galR (HTH-type transcriptional regulator GalR) in Escherichia coli

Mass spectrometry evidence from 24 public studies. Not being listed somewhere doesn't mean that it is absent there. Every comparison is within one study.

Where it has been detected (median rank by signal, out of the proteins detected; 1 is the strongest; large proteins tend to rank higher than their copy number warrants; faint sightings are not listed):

  cultured cells  rank 1300 of 2300 (18 studies, middle half 1100 to 1500)
  cultured cells (Escherichia coli with Escherichia virus T7)  rank 1500 of 2700 (1 study)
  biofilm  rank 1400 of 2400 (1 study)

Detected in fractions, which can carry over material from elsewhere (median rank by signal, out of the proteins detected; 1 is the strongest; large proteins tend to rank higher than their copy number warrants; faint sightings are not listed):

  cultured cells, 20S particles  rank 170 of 1100 (1 study)
  cultured cells, 30S ribosomal particles  rank 280 of 1000 (1 study)

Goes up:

  Escherichia coli W3110 Δrha cells carrying a rhamnose-inducible expression vector, grown in LB; periplasmic hGH production (DsbA signal peptide) vs empty vector: quantified only in DsbA-hGH (n=3)

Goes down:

  Escherichia coli K-12 cells growing in LB; 90 min outgrowth vs stationary phase (0 min): 11x (n=2)
  Escherichia coli ATCC 25922 cells grown in LB to early stationary phase; corramycin (0.125x MIC) vs DMSO: 1.8x (n=4)